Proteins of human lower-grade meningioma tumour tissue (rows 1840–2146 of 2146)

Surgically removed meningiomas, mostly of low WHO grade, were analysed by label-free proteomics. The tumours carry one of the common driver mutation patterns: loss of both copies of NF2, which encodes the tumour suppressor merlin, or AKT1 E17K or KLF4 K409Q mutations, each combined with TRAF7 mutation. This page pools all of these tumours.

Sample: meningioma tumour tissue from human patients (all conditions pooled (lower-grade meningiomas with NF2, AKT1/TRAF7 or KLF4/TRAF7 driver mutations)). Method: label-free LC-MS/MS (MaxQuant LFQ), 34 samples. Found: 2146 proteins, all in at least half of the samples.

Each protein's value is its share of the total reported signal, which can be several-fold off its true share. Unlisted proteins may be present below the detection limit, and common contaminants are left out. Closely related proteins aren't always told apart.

1840. NADH dehydrogenase [ubiquinone] 1 alpha subcomplex assembly factor 2 (NDUFAF2): 6.7 ppm, seen in 22 of 34
1841. InaD-like protein (PATJ): 6.7 ppm, seen in 17 of 34
1842. D-glutamate cyclase, mitochondrial (DGLUCY): 6.7 ppm, seen in 22 of 34
1843. [Pyruvate dehydrogenase [acetyl-transferring]]-phosphatase 1, mitochondrial (PDP1): 6.6 ppm, seen in 24 of 34
1844. Stabilin-1 (STAB1): 6.6 ppm, seen in 22 of 34
1845. Prolyl endopeptidase-like (PREPL): 6.6 ppm, seen in 19 of 34
1846. Syntaxin-7 (STX7): 6.5 ppm, seen in 17 of 34
1847. Ubiquitin carboxyl-terminal hydrolase 47 (USP47): 6.5 ppm, seen in 22 of 34
1848. Phospholipase A-2-activating protein (PLAA): 6.5 ppm, seen in 22 of 34
1849. DNA-directed RNA polymerases I, II, and III subunit RPABC3 (POLR2H): 6.5 ppm, seen in 20 of 34
1850. Ubiquitin-like-conjugating enzyme ATG3 (ATG3): 6.4 ppm, seen in 17 of 34
1851. Small COPII coat GTPase SAR1B (SAR1B): 6.4 ppm, seen in 17 of 34
1852. Dipeptidyl peptidase 1 (CTSC): 6.4 ppm, seen in 18 of 34
1853. Trans-Golgi network integral membrane protein 2 (TGOLN2): 6.4 ppm, seen in 21 of 34
1854. Retinol dehydrogenase 14 (RDH14): 6.4 ppm, seen in 18 of 34
1855. Nucleobindin-2 (NUCB2): 6.3 ppm, seen in 21 of 34
1856. Selenoprotein H (SELENOH): 6.3 ppm, seen in 19 of 34
1857. Clathrin light chain (CLTB): 6.3 ppm, seen in 26 of 34
1858. Protein Hook homolog 3 (HOOK3): 6.3 ppm, seen in 22 of 34
1859. Acyl-coenzyme A thioesterase MBLAC2 (MBLAC2): 6.3 ppm, seen in 24 of 34
1860. LEM domain-containing protein 2 (LEMD2): 6.2 ppm, seen in 21 of 34
1861. Erlin-1 (ERLIN1): 6.2 ppm, seen in 19 of 34
1862. Calcium/calmodulin-dependent protein kinase type II subunit alpha (CAMK2A): 6.2 ppm, seen in 30 of 34
1863. Diphosphoinositol polyphosphate phosphohydrolase 2 (NUDT4/NUDT4B): 6.2 ppm, seen in 21 of 34
1864. Complement C1q subcomponent subunit C (C1QC): 6.1 ppm, seen in 18 of 34
1865. Adenosine 5'-monophosphoramidase HINT3 (HINT3): 6.1 ppm, seen in 18 of 34
1866. Alpha-ketoglutarate dehydrogenase component 4 (KGD4): 6.1 ppm, seen in 19 of 34
1867. Replication protein A 32 kDa subunit (RPA2): 6.1 ppm, seen in 22 of 34
1868. Histidine-rich glycoprotein (HRG): 6.1 ppm, seen in 19 of 34
1869. Phosphatidylinositol 5-phosphate 4-kinase type-2 gamma (PIP4K2C): 6.1 ppm, seen in 17 of 34
1870. Zinc transporter ZIP11 (SLC39A11): 6.1 ppm, seen in 19 of 34
1871. Eukaryotic translation initiation factor 5B (EIF5B): 6 ppm, seen in 24 of 34
1872. Myelin P2 protein (PMP2): 6 ppm, seen in 21 of 34
1873. Insulin-like growth factor-binding protein 5 (IGFBP5): 6 ppm, seen in 20 of 34
1874. Density-regulated protein (DENR): 6 ppm, seen in 17 of 34
1875. Integrin beta-4 (ITGB4): 6 ppm, seen in 18 of 34
1876. Shootin-1 (SHTN1): 6 ppm, seen in 18 of 34
1877. Myosin phosphatase Rho-interacting protein (MPRIP): 6 ppm, seen in 19 of 34
1878. Neuronal calcium sensor 1 (NCS1): 5.9 ppm, seen in 18 of 34
1879. Golgin subfamily A member 7 (GOLGA7): 5.9 ppm, seen in 18 of 34
1880. Thymidine phosphorylase (TYMP): 5.9 ppm, seen in 20 of 34
1881. Phosphoribosyl pyrophosphate synthase-associated protein 2 (PRPSAP2): 5.9 ppm, seen in 17 of 34
1882. Sideroflexin-3 (SFXN3): 5.9 ppm, seen in 29 of 34
1883. EH domain-containing protein 3 (EHD3): 5.8 ppm, seen in 19 of 34
1884. CD276 antigen (CD276): 5.8 ppm, seen in 19 of 34
1885. Transmembrane emp24 domain-containing protein 5 (TMED5): 5.8 ppm, seen in 17 of 34
1886. WD repeat and FYVE domain-containing protein 1 (WDFY1): 5.8 ppm, seen in 24 of 34
1887. Methylcrotonoyl-CoA carboxylase beta chain, mitochondrial (MCCC2): 5.8 ppm, seen in 24 of 34
1888. Plexin domain-containing protein 2 (PLXDC2): 5.7 ppm, seen in 17 of 34
1889. Lactoferrin (LTF): 5.7 ppm, seen in 24 of 34
1890. Presequence protease, mitochondrial (PITRM1): 5.6 ppm, seen in 21 of 34
1891. Actin-like protein 6A (ACTL6A): 5.6 ppm, seen in 19 of 34
1892. Mitochondrial carrier homolog 1 (MTCH1): 5.6 ppm, seen in 21 of 34
1893. Alpha-mannosidase 2C1 (MAN2C1): 5.6 ppm, seen in 18 of 34
1894. Glycylpeptide N-tetradecanoyltransferase 1 (NMT1): 5.6 ppm, seen in 20 of 34
1895. PDZ and LIM domain protein 4 (PDLIM4): 5.5 ppm, seen in 17 of 34
1896. Splicing factor U2AF 65 kDa subunit (U2AF2): 5.5 ppm, seen in 20 of 34
1897. Disks large homolog 1 (DLG1): 5.5 ppm, seen in 17 of 34
1898. Eukaryotic translation initiation factor 3 subunit H (EIF3H): 5.5 ppm, seen in 19 of 34
1899. SYNJ2BP-COX16 readthrough (SYNJ2BP-COX16): 5.5 ppm, seen in 17 of 34
1900. Nestin (NES): 5.5 ppm, seen in 17 of 34
1901. Arpin (ARPIN): 5.5 ppm, seen in 18 of 34
1902. AMP deaminase 2 (AMPD2): 5.5 ppm, seen in 17 of 34
1903. Nuclear pore complex protein Nup205 (NUP205): 5.4 ppm, seen in 17 of 34
1904. Dihydropyrimidinase-related protein 4 (DPYSL4): 5.4 ppm, seen in 17 of 34
1905. Tripartite motif-containing protein 2 (TRIM2): 5.4 ppm, seen in 17 of 34
1906. Heterogeneous nuclear ribonucleoprotein D-like (HNRNPDL): 5.3 ppm, seen in 18 of 34
1907. Atlastin-1 (ATL1): 5.3 ppm, seen in 20 of 34
1908. Dynamin-like GTPase OPA1, mitochondrial (OPA1): 5.3 ppm, seen in 29 of 34
1909. Acyl-protein thioesterase 2 (LYPLA2): 5.3 ppm, seen in 20 of 34
1910. Mas-related G-protein coupled receptor member F (MRGPRF): 5.3 ppm, seen in 17 of 34
1911. Importin subunit alpha-3 (KPNA4): 5.3 ppm, seen in 19 of 34
1912. Acyl-CoA synthetase short-chain family member 3, mitochondrial (ACSS3): 5.3 ppm, seen in 17 of 34
1913. Histone deacetylase 1 (HDAC1): 5.3 ppm, seen in 22 of 34
1914. Synemin (SYNM): 5.2 ppm, seen in 24 of 34
1915. AP-3 complex subunit sigma-1 (AP3S1): 5.2 ppm, seen in 17 of 34
1916. Solute carrier family 41 member 3 (SLC41A3): 5.2 ppm, seen in 17 of 34
1917. Eukaryotic translation initiation factor 4B (EIF4B): 5.2 ppm, seen in 23 of 34
1918. THUMP domain-containing protein 1 (THUMPD1): 5.2 ppm, seen in 18 of 34
1919. Protein 4.1 (EPB41): 5.1 ppm, seen in 22 of 34
1920. GMP reductase 2 (GMPR2): 5.1 ppm, seen in 17 of 34
1921. Complement C1s subcomponent (C1S): 5.1 ppm, seen in 23 of 34
1922. TBC1 domain family member 24 (TBC1D24): 5.1 ppm, seen in 22 of 34
1923. Protein phosphatase methylesterase 1 (PPME1): 5.1 ppm, seen in 17 of 34
1924. Protein Niban 1 (NIBAN1): 5.1 ppm, seen in 17 of 34
1925. Coxsackievirus and adenovirus receptor (CXADR): 5.1 ppm, seen in 19 of 34
1926. Large proline-rich protein BAG6 (BAG6): 5 ppm, seen in 20 of 34
1927. Isocitrate dehydrogenase [NAD] subunit beta, mitochondrial (IDH3B): 5 ppm, seen in 21 of 34
1928. Ragulator complex protein LAMTOR2 (LAMTOR2): 5 ppm, seen in 18 of 34
1929. Coronin-2B (CORO2B): 5 ppm, seen in 19 of 34
1930. Lactadherin (MFGE8): 5 ppm, seen in 19 of 34
1931. Thioredoxin-related transmembrane protein 2 (TMX2): 5 ppm, seen in 19 of 34
1932. Glycogen phosphorylase, muscle form (PYGM): 5 ppm, seen in 27 of 34
1933. Centromere protein V (CENPV): 4.9 ppm, seen in 18 of 34
1934. N-alpha-acetyltransferase 15, NatA auxiliary subunit (NAA15): 4.8 ppm, seen in 17 of 34
1935. Calcineurin subunit B type 1 (PPP3R1): 4.7 ppm, seen in 20 of 34
1936. Protein transport protein Sec24D (SEC24D): 4.7 ppm, seen in 18 of 34
1937. Lysosomal Pro-X carboxypeptidase (PRCP): 4.7 ppm, seen in 19 of 34
1938. PEST proteolytic signal-containing nuclear protein (PCNP): 4.7 ppm, seen in 22 of 34
1939. Epiplakin (EPPK1): 4.7 ppm, seen in 22 of 34
1940. Nuclear protein localization protein 4 homolog (NPLOC4): 4.7 ppm, seen in 17 of 34
1941. Serine/threonine-protein kinase MRCK beta (CDC42BPB): 4.7 ppm, seen in 21 of 34
1942. Syntaxin-binding protein 1 (STXBP1): 4.6 ppm, seen in 32 of 34
1943. Pre-B-cell leukemia transcription factor-interacting protein 1 (PBXIP1): 4.6 ppm, seen in 17 of 34
1944. Phosphatidylinositol 4-kinase alpha (PI4KA): 4.6 ppm, seen in 21 of 34
1945. DnaJ homolog subfamily A member 1 (DNAJA1): 4.6 ppm, seen in 23 of 34
1946. PALM2-AKAP2 fusion protein (PALM2AKAP2): 4.6 ppm, seen in 22 of 34
1947. Interferon-induced GTP-binding protein Mx1 (MX1): 4.6 ppm, seen in 21 of 34
1948. Nephronectin (NPNT): 4.6 ppm, seen in 17 of 34
1949. Immunoglobulin kappa light chain (P0DOX7): 4.6 ppm, seen in 17 of 34
1950. Band 4.1-like protein 1 (EPB41L1): 4.6 ppm, seen in 28 of 34
1951. Dystonin (DST): 4.6 ppm, seen in 26 of 34
1952. Calcium/calmodulin-dependent protein kinase type 1 (CAMK1): 4.5 ppm, seen in 18 of 34
1953. Ras-related protein M-Ras (MRAS): 4.5 ppm, seen in 17 of 34
1954. Estradiol 17-beta-dehydrogenase 11 (HSD17B11): 4.5 ppm, seen in 19 of 34
1955. THO complex subunit 4 (ALYREF): 4.5 ppm, seen in 18 of 34
1956. CTP synthase 1 (CTPS1): 4.5 ppm, seen in 17 of 34
1957. Transcription elongation factor A protein 1 (TCEA1): 4.4 ppm, seen in 17 of 34
1958. ER membrane protein complex subunit 8 (EMC8): 4.4 ppm, seen in 19 of 34
1959. Ubiquitin-like protein 4A (UBL4A): 4.4 ppm, seen in 17 of 34
1960. U1 small nuclear ribonucleoprotein 70 kDa (SNRNP70): 4.4 ppm, seen in 21 of 34
1961. Serine/threonine-protein phosphatase 2B catalytic subunit beta isoform (PPP3CB): 4.4 ppm, seen in 18 of 34
1962. Cysteine desulfurase (NFS1): 4.4 ppm, seen in 22 of 34
1963. Myosin regulatory light polypeptide 9 (MYL9): 4.4 ppm, seen in 19 of 34
1964. Eukaryotic translation initiation factor 5 (EIF5): 4.3 ppm, seen in 19 of 34
1965. Engulfment and cell motility protein 2 (ELMO2): 4.3 ppm, seen in 17 of 34
1966. CAAX prenyl protease 1 homolog (ZMPSTE24): 4.3 ppm, seen in 17 of 34
1967. Signal transducer and activator of transcription 6 (STAT6): 4.2 ppm, seen in 17 of 34
1968. Caveolae-associated protein 3 (CAVIN3): 4.2 ppm, seen in 24 of 34
1969. cDNA FLJ31479 fis, clone NT2NE2001634, moderately similar to NADH-UBIQUINONE OXIDOREDUCTASE 9 KD SUBUNIT (EC 1.6.5.3) (Q96DP0): 4.2 ppm, seen in 20 of 34
1970. Podocalyxin (PODXL): 4.2 ppm, seen in 21 of 34
1971. Arfaptin-1 (ARFIP1): 4.2 ppm, seen in 19 of 34
1972. Nuclear cap-binding protein subunit 1 (NCBP1): 4.2 ppm, seen in 17 of 34
1973. Protein LSM12 (LSM12): 4.2 ppm, seen in 17 of 34
1974. Calcium/calmodulin-dependent protein kinase type 1D (CAMK1D): 4.1 ppm, seen in 22 of 34
1975. ATP-binding cassette sub-family D member 3 (ABCD3): 4.1 ppm, seen in 18 of 34
1976. Ribonuclease T2 (RNASET2): 4.1 ppm, seen in 19 of 34
1977. LIM domain only protein 7 (LMO7): 4.1 ppm, seen in 18 of 34
1978. Dipeptidyl peptidase 9 (DPP9): 4.1 ppm, seen in 19 of 34
1979. Cleavage and polyadenylation specificity factor subunit 6 (CPSF6): 4 ppm, seen in 18 of 34
1980. Corticosteroid-binding globulin (SERPINA6): 4 ppm, seen in 17 of 34
1981. DNA topoisomerase 1 (TOP1): 3.9 ppm, seen in 17 of 34
1982. Afamin (AFM): 3.9 ppm, seen in 20 of 34
1983. Pyruvate kinase (PKM2): 3.9 ppm, seen in 23 of 34
1984. von Willebrand factor (VWF): 3.9 ppm, seen in 30 of 34
1985. Phosphatidylinositol 3-kinase regulatory subunit alpha (PIK3R1): 3.9 ppm, seen in 17 of 34
1986. SH3 domain-containing kinase-binding protein 1 (SH3KBP1): 3.9 ppm, seen in 22 of 34
1987. Adenylosuccinate synthetase isozyme 2 (ADSS2): 3.8 ppm, seen in 17 of 34
1988. Amino acid transporter heavy chain SLC3A2 (SLC3A2): 3.8 ppm, seen in 33 of 34
1989. Bcl-2-associated transcription factor 1 (BCLAF1): 3.7 ppm, seen in 18 of 34
1990. Long-chain specific acyl-CoA dehydrogenase, mitochondrial (ACADL): 3.7 ppm, seen in 22 of 34
1991. V-type proton ATPase subunit C 1 (ATP6V1C1): 3.7 ppm, seen in 20 of 34
1992. Nidogen-1 (NID1): 3.6 ppm, seen in 23 of 34
1993. Charged multivesicular body protein 6 (CHMP6): 3.6 ppm, seen in 17 of 34
1994. Fibroleukin (FGL2): 3.6 ppm, seen in 21 of 34
1995. Procollagen-lysine,2-oxoglutarate 5-dioxygenase 1 (PLOD1): 3.5 ppm, seen in 20 of 34
1996. SNARE-associated protein Snapin (SNAPIN): 3.5 ppm, seen in 17 of 34
1997. cAMP-dependent protein kinase type II-beta regulatory subunit (PRKAR2B): 3.5 ppm, seen in 21 of 34
1998. Electron transfer flavoprotein-ubiquinone oxidoreductase, mitochondrial (ETFDH): 3.5 ppm, seen in 22 of 34
1999. Heat shock 70 kDa protein 12B (HSPA12B): 3.5 ppm, seen in 18 of 34
2000. Signal recognition particle subunit SRP68 (SRP68): 3.4 ppm, seen in 20 of 34
2001. Histone H2A type 2-C (H2AC20/H2AC18): 3.4 ppm, seen in 20 of 34
2002. Alpha-internexin (INA): 3.4 ppm, seen in 22 of 34
2003. Charged multivesicular body protein 2a (CHMP2A): 3.3 ppm, seen in 18 of 34
2004. Charged multivesicular body protein 4b (CHMP4B): 3.3 ppm, seen in 19 of 34
2005. Amyloid-beta precursor protein (APP): 3.2 ppm, seen in 17 of 34
2006. Methylcrotonoyl-CoA carboxylase subunit alpha, mitochondrial (MCCC1): 3.2 ppm, seen in 17 of 34
2007. Methylglutaconyl-CoA hydratase, mitochondrial (AUH): 3.2 ppm, seen in 18 of 34
2008. Myotubularin-related protein 5 (SBF1): 3.2 ppm, seen in 20 of 34
2009. Ras-related protein Rab-12 (RAB12): 3.1 ppm, seen in 18 of 34
2010. Importin-9 (IPO9): 3.1 ppm, seen in 20 of 34
2011. Neurochondrin (NCDN): 3.1 ppm, seen in 22 of 34
2012. Proteoglycan 4 (PRG4): 3.1 ppm, seen in 24 of 34
2013. Prostaglandin reductase 2 (PTGR2): 3 ppm, seen in 17 of 34
2014. SEC23-interacting protein (SEC23IP): 3 ppm, seen in 18 of 34
2015. Microfibrillar-associated protein 5 (MFAP5): 3 ppm, seen in 18 of 34
2016. Phosphatidylinositol 5-phosphate 4-kinase type-2 alpha (PIP4K2A): 2.9 ppm, seen in 17 of 34
2017. Neurofilament light polypeptide (NEFL): 2.9 ppm, seen in 31 of 34
2018. RNA-binding protein 14 (RBM14): 2.9 ppm, seen in 20 of 34
2019. Sortilin-related receptor (SORL1): 2.9 ppm, seen in 19 of 34
2020. S-adenosylhomocysteine hydrolase-like protein 1 (AHCYL1): 2.9 ppm, seen in 19 of 34
2021. Very-long-chain (3R)-3-hydroxyacyl-CoA dehydratase 2 (HACD2): 2.9 ppm, seen in 26 of 34
2022. Ninjurin-2 (NINJ2): 2.8 ppm, seen in 17 of 34
2023. Carnitine O-acetyltransferase (CRAT): 2.8 ppm, seen in 24 of 34
2024. Tyrosine-protein phosphatase non-receptor type substrate 1 (SIRPA/SIRPB1): 2.8 ppm, seen in 28 of 34
2025. Nucleoredoxin (NXN): 2.8 ppm, seen in 17 of 34
2026. Retinoic acid receptor responder protein 2 (RARRES2): 2.7 ppm, seen in 17 of 34
2027. Na(+)/H(+) exchange regulatory cofactor NHE-RF2 (NHERF2): 2.7 ppm, seen in 22 of 34
2028. Optineurin (OPTN): 2.7 ppm, seen in 17 of 34
2029. Beta-arrestin-1 (ARRB1): 2.6 ppm, seen in 18 of 34
2030. Dedicator of cytokinesis protein 7 (DOCK7): 2.6 ppm, seen in 17 of 34
2031. SUMO-activating enzyme subunit 1 (SAE1): 2.6 ppm, seen in 17 of 34
2032. Neurocalcin-delta (NCALD): 2.6 ppm, seen in 17 of 34
2033. Amphiphysin (AMPH): 2.6 ppm, seen in 23 of 34
2034. Retinal dehydrogenase 2 (ALDH1A2): 2.6 ppm, seen in 18 of 34
2035. BRI3-binding protein (BRI3BP): 2.5 ppm, seen in 20 of 34
2036. V-type proton ATPase 116 kDa subunit a 1 (ATP6V0A1): 2.5 ppm, seen in 30 of 34
2037. Tapasin (TAPBP): 2.4 ppm, seen in 18 of 34
2038. NADH-ubiquinone oxidoreductase chain 1 (ND1): 2.4 ppm, seen in 18 of 34
2039. Protein NDRG2 (NDRG2): 2.4 ppm, seen in 26 of 34
2040. Phospholipase D1 (PLD1): 2.4 ppm, seen in 17 of 34
2041. Brain acid soluble protein 1 (BASP1): 2.4 ppm, seen in 22 of 34
2042. LIM and cysteine-rich domains protein 1 (LMCD1): 2.4 ppm, seen in 23 of 34
2043. Glutaminase kidney isoform, mitochondrial (GLS): 2.3 ppm, seen in 27 of 34
2044. Gamma-interferon-inducible protein 16 (IFI16): 2.3 ppm, seen in 17 of 34
2045. Retinol dehydrogenase 13 (RDH13): 2.3 ppm, seen in 19 of 34
2046. Oxidation resistance protein 1 (OXR1): 2.1 ppm, seen in 25 of 34
2047. 4-aminobutyrate aminotransferase, mitochondrial (ABAT): 2.1 ppm, seen in 24 of 34
2048. Phosphoserine aminotransferase (PSAT1): 2.1 ppm, seen in 22 of 34
2049. Cingulin-like protein 1 (CGNL1): 2.1 ppm, seen in 20 of 34
2050. Periaxin (PRX): 2.1 ppm, seen in 20 of 34
2051. Integrin alpha-3 (ITGA3): 2 ppm, seen in 23 of 34
2052. Methionine synthase (MTR): 2 ppm, seen in 17 of 34
2053. Palladin (PALLD): 1.9 ppm, seen in 17 of 34
2054. Adipogenesis regulatory factor (ADIRF): 1.9 ppm, seen in 19 of 34
2055. V-type proton ATPase subunit H (ATP6V1H): 1.9 ppm, seen in 19 of 34
2056. 1-phosphatidylinositol 4,5-bisphosphate phosphodiesterase beta-1 (PLCB1): 1.9 ppm, seen in 27 of 34
2057. Ganglioside-induced differentiation-associated protein 1 (GDAP1): 1.9 ppm, seen in 23 of 34
2058. Microtubule-associated protein 2 (MAP2): 1.8 ppm, seen in 31 of 34
2059. Phosphatidylserine synthase 2 (PTDSS2): 1.8 ppm, seen in 17 of 34
2060. Glutamate receptor 2 (GRIA2): 1.8 ppm, seen in 18 of 34
2061. Myeloperoxidase (MPO): 1.8 ppm, seen in 24 of 34
2062. Proliferation-inducing protein 33 (SPARCL1): 1.8 ppm, seen in 19 of 34
2063. Bis(5'-nucleosyl)-tetraphosphatase [asymmetrical] (NUDT2): 1.7 ppm, seen in 17 of 34
2064. Contactin-associated protein-like 2 (CNTNAP2): 1.7 ppm, seen in 18 of 34
2065. Thymidine kinase 2, mitochondrial (TK2): 1.7 ppm, seen in 17 of 34
2066. Plasma membrane calcium-transporting ATPase 1 (ATP2B1): 1.7 ppm, seen in 21 of 34
2067. Collagen alpha-1(XII) chain (COL12A1): 1.6 ppm, seen in 33 of 34
2068. Aldehyde dehydrogenase 1A1 (ALDH1A1): 1.6 ppm, seen in 18 of 34
2069. Spectrin beta chain, non-erythrocytic 2 (SPTBN2): 1.6 ppm, seen in 28 of 34
2070. Integrin alpha-7 (ITGA7): 1.6 ppm, seen in 17 of 34
2071. Septin-5 (SEPTIN5): 1.6 ppm, seen in 24 of 34
2072. Calcium/calmodulin-dependent protein kinase type II subunit beta (CAMK2B): 1.5 ppm, seen in 25 of 34
2073. Ras GTPase-activating-like protein IQGAP2 (IQGAP2): 1.5 ppm, seen in 17 of 34
2074. Integrin beta-3 (ITGB3): 1.5 ppm, seen in 20 of 34
2075. Pre-mRNA-processing factor 40 homolog A (PRPF40A): 1.5 ppm, seen in 17 of 34
2076. Contactin-associated protein 1 (CNTNAP1): 1.5 ppm, seen in 26 of 34
2077. Myelin protein P0 (MPZ): 1.5 ppm, seen in 17 of 34
2078. WD repeat-containing protein 7 (WDR7): 1.3 ppm, seen in 20 of 34
2079. Supervillin (SVIL): 1.3 ppm, seen in 18 of 34
2080. Carboxypeptidase E (CPE): 1.3 ppm, seen in 17 of 34
2081. Collapsin response mediator protein 1 isoform A (CRMP1): 1.3 ppm, seen in 21 of 34
2082. WW domain-binding protein 2 (WBP2): 1.3 ppm, seen in 17 of 34
2083. Protein kinase C and casein kinase substrate in neurons protein 1 (PACSIN1): 1.2 ppm, seen in 21 of 34
2084. Neutrophil gelatinase-associated lipocalin (LCN2): 1.2 ppm, seen in 17 of 34
2085. Contactin-1 (CNTN1): 1.2 ppm, seen in 32 of 34
2086. Mitochondrial glutamate carrier 1 (SLC25A22): 1.2 ppm, seen in 21 of 34
2087. Unconventional myosin-Va (MYO5A): 1.2 ppm, seen in 23 of 34
2088. Dynamin-3 (DNM3): 1.1 ppm, seen in 18 of 34
2089. Neurofilament heavy polypeptide (NEFH): 1.1 ppm, seen in 23 of 34
2090. Phospholipid-transporting ATPase IA (ATP8A1): 1.1 ppm, seen in 22 of 34
2091. Prostaglandin-H2 D-isomerase (PTGDS): 1.1 ppm, seen in 19 of 34
2092. All-trans-retinol dehydrogenase [NAD(+)] ADH1B (ADH1B/ADH1C): 1 ppm, seen in 19 of 34
2093. Procollagen C-endopeptidase enhancer 1 (PCOLCE): 1 ppm, seen in 17 of 34
2094. Neuromodulin (GAP43): 1 ppm, seen in 20 of 34
2095. Plasma membrane calcium-transporting ATPase 2 (ATP2B2): 0.97 ppm, seen in 26 of 34
2096. Glucose 1,6-bisphosphate synthase (PGM2L1): 0.96 ppm, seen in 18 of 34
2097. Immunoglobulin lambda-1 light chain (IGLL5/IGLC1): 0.93 ppm, seen in 20 of 34
2098. Synaptic vesicle glycoprotein 2A (SV2A): 0.9 ppm, seen in 18 of 34
2099. Ketimine reductase mu-crystallin (CRYM): 0.89 ppm, seen in 23 of 34
2100. Disks large homolog 4 (DLG4): 0.89 ppm, seen in 22 of 34
2101. GO2-q chimeric G-protein (A0A142CHG9): 0.85 ppm, seen in 30 of 34
2102. Endophilin-A1 (SH3GL2): 0.83 ppm, seen in 23 of 34
2103. Plexin-A1 (PLXNA1): 0.79 ppm, seen in 22 of 34
2104. Osteomodulin (OMD): 0.78 ppm, seen in 18 of 34
2105. Alpha-actinin-2 (ACTN2): 0.75 ppm, seen in 19 of 34
2106. Amine oxidase [copper-containing] 3 (AOC3): 0.73 ppm, seen in 29 of 34
2107. Elongation factor 1-alpha 2 (EEF1A2): 0.73 ppm, seen in 19 of 34
2108. Solute carrier family 12 member 5 (SLC12A5): 0.69 ppm, seen in 23 of 34
2109. Neurofilament medium polypeptide (NEFM): 0.67 ppm, seen in 27 of 34
2110. Intercellular adhesion molecule 5 (ICAM5): 0.65 ppm, seen in 19 of 34
2111. Nectin-1 (NECTIN1): 0.62 ppm, seen in 19 of 34
2112. Microtubule-associated protein RP/EB family member 3 (MAPRE3): 0.6 ppm, seen in 19 of 34
2113. Neurocan core protein (NCAN): 0.6 ppm, seen in 21 of 34
2114. Beta-adducin (ADD2): 0.59 ppm, seen in 17 of 34
2115. Protein S100-A9 (S100A9): 0.58 ppm, seen in 18 of 34
2116. Aldehyde dehydrogenase X, mitochondrial (ALDH1B1): 0.57 ppm, seen in 20 of 34
2117. Synaptojanin-1 (SYNJ1): 0.56 ppm, seen in 32 of 34
2118. Cytosolic acyl coenzyme A thioester hydrolase (ACOT7): 0.55 ppm, seen in 21 of 34
2119. Sodium/calcium exchanger 2 (SLC8A2): 0.53 ppm, seen in 22 of 34
2120. Transgelin-3 (TAGLN3): 0.5 ppm, seen in 19 of 34
2121. Glial fibrillary acidic protein (GFAP): 0.45 ppm, seen in 27 of 34
2122. A-type potassium channel modulatory protein DPP6 (DPP6): 0.44 ppm, seen in 19 of 34
2123. cDNA FLJ44930 fis, clone BRAMY3015549, highly similar to Neural cell adhesion molecule L1-like protein (B3KX75): 0.44 ppm, seen in 21 of 34
2124. Neprilysin (MME): 0.44 ppm, seen in 18 of 34
2125. Guanine deaminase (GDA): 0.41 ppm, seen in 17 of 34
2126. Microtubule-associated protein (MAPT): 0.4 ppm, seen in 23 of 34
2127. Microtubule-associated protein 6 (MAP6): 0.39 ppm, seen in 19 of 34
2128. DmX-like protein 2 (DMXL2): 0.39 ppm, seen in 24 of 34
2129. Tenascin-R (TNR): 0.36 ppm, seen in 30 of 34
2130. Synapsin-1 (SYN1): 0.33 ppm, seen in 21 of 34
2131. Synaptotagmin-1 (SYT1): 0.3 ppm, seen in 19 of 34
2132. Myelin proteolipid protein (PLP1): 0.28 ppm, seen in 21 of 34
2133. Sodium/potassium-transporting ATPase subunit alpha-3 (ATP1A3): 0.25 ppm, seen in 25 of 34
2134. Neural cell adhesion molecule L1 (L1CAM): 0.25 ppm, seen in 23 of 34
2135. Myelin basic protein (MBP): 0.24 ppm, seen in 27 of 34
2136. Myoglobin (MB): 0.22 ppm, seen in 17 of 34
2137. Syntaxin-1B (STX1B): 0.22 ppm, seen in 17 of 34
2138. Tubulin polymerization-promoting protein (TPPP): 0.21 ppm, seen in 23 of 34
2139. Creatine kinase U-type, mitochondrial (CKMT1A): 0.19 ppm, seen in 19 of 34
2140. Excitatory amino acid transporter 2 (SLC1A2): 0.17 ppm, seen in 17 of 34
2141. Visinin-like protein 1 (VSNL1): 0.17 ppm, seen in 19 of 34
2142. Neurofascin (NFASC): 0.17 ppm, seen in 26 of 34
2143. Vesicular glutamate transporter 1 (SLC17A7): 0.14 ppm, seen in 18 of 34
2144. Synapsin-2 (SYN2): 0.11 ppm, seen in 19 of 34
2145. Protein bassoon (BSN): 0.1 ppm, seen in 17 of 34
2146. Syntaxin-1A (STX1A): 0.087 ppm, seen in 19 of 34